Porphyromonas gingivalis Gingipain R1 (rgpA)

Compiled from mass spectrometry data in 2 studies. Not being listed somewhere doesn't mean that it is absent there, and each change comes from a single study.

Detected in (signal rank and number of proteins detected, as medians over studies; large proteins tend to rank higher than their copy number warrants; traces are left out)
• cultured cells | no. 2 of 1500 (1 study)

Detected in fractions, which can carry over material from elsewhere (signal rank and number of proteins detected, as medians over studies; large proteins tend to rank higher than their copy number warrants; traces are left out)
• cultured cells, outer membrane vesicles | no. 3 of 750 (1 study)

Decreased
• bamH deletion vs wild type [Porphyromonas gingivalis whole cells grown in enriched tryptic soy broth]: 2.6-fold (n=3)